## TG 26:0_18:1_20:1

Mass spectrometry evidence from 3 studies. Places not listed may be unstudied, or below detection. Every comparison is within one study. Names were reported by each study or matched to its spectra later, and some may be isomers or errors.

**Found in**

- HCT116 spheroids (Homo sapiens); 1 study
- HT-29 spheroids (Homo sapiens); 1 study
- MIA PaCa-2 cells (Homo sapiens); 1 study
- white adipose tissue (Homo sapiens); 1 study